Sting nematode infestation and root metabolites of African bermudagrass line AB33 (positive-mode LC-MS)

Clonal plants of the moderately tolerant African bermudagrass (Cynodon transvaalensis) line AB33 were grown in sand in a greenhouse, and half were inoculated with the sting nematode Belonolaimus longicaudatus, a migratory ectoparasite that feeds on root tips from outside the root. Roots were rinsed free of sand and nematodes about three months later, freeze-dried and profiled by untargeted reversed-phase LC-MS in positive ion mode. Uninoculated plants of the same line serve as the comparison.

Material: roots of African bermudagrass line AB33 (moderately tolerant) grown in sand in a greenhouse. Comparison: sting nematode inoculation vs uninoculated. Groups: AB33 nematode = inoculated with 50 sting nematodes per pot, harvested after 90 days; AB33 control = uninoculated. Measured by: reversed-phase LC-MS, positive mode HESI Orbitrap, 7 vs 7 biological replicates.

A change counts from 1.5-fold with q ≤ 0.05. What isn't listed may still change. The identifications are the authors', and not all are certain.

Of 76 compounds compared, 2 were higher and 1 lower in “AB33 nematode” than in “AB33 control”.

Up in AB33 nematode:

| Compound | Fold change |
| --- | --- |
| LPE 18:1 | 1.8x |
| Pyridoxal | 1.6x |

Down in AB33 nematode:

| Metabolite | Fold change |
| --- | --- |
| Guanine | 1.7x |

Few compounds separate infested from uninfested roots in this line. Lysophosphatidylethanolamine 18:1, a membrane lipid breakdown product, and pyridoxal, a form of vitamin B6, are higher with nematodes, while the purine base guanine is lower.